== Ovis aries Neudesin (JEQ12_003979) ==

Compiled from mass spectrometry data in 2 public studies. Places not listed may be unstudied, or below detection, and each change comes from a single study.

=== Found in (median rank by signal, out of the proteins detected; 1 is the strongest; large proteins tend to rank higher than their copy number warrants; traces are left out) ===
liver | #2500 of 4800 (1 study)

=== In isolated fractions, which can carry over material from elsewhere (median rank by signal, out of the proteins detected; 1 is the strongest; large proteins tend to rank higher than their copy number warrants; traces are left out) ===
amniotic epithelial cells, microvesicle-depleted culture medium | #460 of 2100 (1 study)
amniotic epithelial cells, culture medium | #710 of 2400 (1 study)